Title: Effect of PLX4720 on nucleotide and redox metabolites in human WM88 melanoma cells

WM88 is a BRAF-mutated human melanoma cell line that is sensitive to BRAF inhibitors. The cells were treated for 24 h with 8 µM PLX4720, a selective inhibitor of mutant BRAF closely related to vemurafenib, and compared with DMSO-treated cells. A targeted panel of nucleotides, redox cofactors, glutathione and amino acids was measured by HILIC LC-MS.

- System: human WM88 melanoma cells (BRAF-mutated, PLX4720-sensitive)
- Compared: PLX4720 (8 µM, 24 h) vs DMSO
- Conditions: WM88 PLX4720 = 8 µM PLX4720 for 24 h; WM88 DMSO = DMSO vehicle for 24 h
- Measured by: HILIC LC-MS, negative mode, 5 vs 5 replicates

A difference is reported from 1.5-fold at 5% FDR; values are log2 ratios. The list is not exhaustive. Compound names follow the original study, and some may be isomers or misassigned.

Of 18 compounds tested, 2 were higher and 10 lower in “WM88 PLX4720” than in “WM88 DMSO”.

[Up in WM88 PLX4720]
- Cysteine: +1.2, 5/5 agree

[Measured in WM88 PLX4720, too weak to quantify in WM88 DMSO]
- Cystine: 5/5 replicates

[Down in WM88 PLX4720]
- Glutathione: -3.3, 5/5 agree
- NADH: -2.3, 5/5 agree
- UDP: -1.8, 5/5 agree
- UTP: -1.7, 5/5 agree
- GDP: -1.2, 5/5 agree
- GTP: -1.1, 5/5 agree
- Serine: -1.0, 5/5 agree
- ATP: -0.9, 5/5 agree
- ADP: -0.7, 5/5 agree
- NADP+: -0.6, 5/5 agree

Reduced glutathione shows the largest fall, alongside lower NADH, NADP+ and nucleotide di- and triphosphates, which suggests that the drug depletes antioxidant and energy reserves in these sensitive cells. Cysteine rises and cystine is detected only in treated cells. Cystine is a component of the culture medium, so this may reflect either uptake or carry-over of medium.